Title: Mus musculus Alanine--glyoxylate aminotransferase (Agxt) [O35423]

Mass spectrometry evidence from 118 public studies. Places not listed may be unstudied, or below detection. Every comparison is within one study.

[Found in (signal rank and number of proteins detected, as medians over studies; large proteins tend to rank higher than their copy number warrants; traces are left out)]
hepatocytes; no. 330 of 3900 (5 studies, 84 to 900)
liver; no. 400 of 4400 (98 studies, middle half 290 to 530)
primary hepatocytes; no. 470 of 4900 (2 studies, 340 to 600)
quadriceps muscle; no. 2000 of 4000 (1 study)
fetal liver HSPCs; no. 2300 of 3800 (1 study)
liver-recruited macrophages; no. 2900 of 4600 (1 study)
skeletal muscle; no. 3200 of 4600 (1 study)
subcutaneous adipose tissue; no. 4700 of 8700 (1 study)
visceral adipose tissue; no. 5600 of 8700 (1 study)

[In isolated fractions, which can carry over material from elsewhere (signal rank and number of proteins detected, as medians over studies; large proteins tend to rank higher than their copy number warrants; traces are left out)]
liver, cytoplasm; no. 180 of 6600 (1 study)
liver, extracellular vesicles; no. 120 of 1400 (1 study)
liver, mitochondria; no. 140 of 1500 (8 studies, middle half 100 to 150)
liver, nuclear extract; no. 550 of 6500 (1 study)
primary hepatocytes, culture medium; no. 500 of 2900 (1 study)
liver, membranes; no. 560 of 3500 (1 study)
primary hepatocytes, insoluble fraction; no. 450 of 2200 (1 study)

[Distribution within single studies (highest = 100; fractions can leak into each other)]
liver mitochondria 100, kidney mitochondria 1, heart mitochondria 1, brown adipose tissue mitochondria 1
liver 100, kidney 12, brain 12
liver 100, kidney 13, brain 12
liver 100

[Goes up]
liver of male C57BL/6 mice | NPLC0393 vs no NPLC0393, both with CCl4 | 1.6x (n=3)
ultrapure mitochondria isolated from liver of adult male C57BL/6N mice on a high-fat diet vs ultrapure mitochondria isolated from liver of adult male C57BL/6N mice on a chow diet | high-fat diet vs chow diet, both vehicle-treated | 1.6x (n=3)
liver of mice | long-acting glucagon analogue vs vehicle, chow diet | 13x (n=4)
liver of mice | long-acting glucagon analogue vs vehicle, wild type on high-fat diet | 6.8x (n=4)

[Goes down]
mitochondria isolated from liver of adult C3H/HeJ mice | DEN-induced tumor vs saline-treated liver | 1.7x (n=8)
mitochondria isolated from liver of adult C3H/HeJ mice | DEN-induced tumor vs nontumor tissue of DEN-treated mice | 1.6x (n=9)
liver of C57BL/6N-background mice | Apc/Smad4 intestinal cancer cachexia vs wild-type littermates, females | 1.6x (n=2)
liver of BALB/c nude mice | SEKI melanoma xenograft cachexia vs tumour-free controls, females | 1.5x (n=2)
decellularized and ECM-enriched liver of C57BL/6 mice | MC38 liver metastases vs intact liver | 2.6x (n=4)
liver of male C57BL/6 mice | CCl4 vs olive oil control | 1.5x (n=3)
liver of LAP-tTA/tetO-MYC mice | MYC-driven hepatocellular carcinoma (MYC on) vs normal liver (MYC off) | 2x (n=9)
livers of adult female mice after 24 h fasting | hepatocyte Tsc1 knockout with RagA GTP vs wild type | 1.4x (n=4)
liver of mice | advanced NASH (fibrotic) vs normal | 2.1x (n=8)

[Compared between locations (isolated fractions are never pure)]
Mus musculus mitochondria | kidney vs liver | 98x lower (n=5)
Mus musculus nuclear extract | kidney vs liver, ZT7 | quantified only in Liver ZT7 (n=3)
Mus musculus nuclear extract | kidney vs liver, ZT10 | quantified only in Liver ZT10 (n=3)
Mus musculus mitochondria | liver vs heart | 350x higher (n=5)
hepatocytes sorted by CD73 and E-cadherin from mouse liver | lobule layer 8 vs lobule layer 1 | 3.7x higher (n=5)
Mus musculus | liver vs brain | 8.5x higher (n=2)
Mus musculus | liver vs brain | 8.3x higher (n=2)
Mus musculus nuclear extract | lung vs liver, ZT10 | quantified only in Liver ZT10 (n=3)

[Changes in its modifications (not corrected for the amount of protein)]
S64 phosphorylation (O35423): liver of mice | long-acting glucagon analogue vs vehicle, chow diet | 3.9x higher (n=4)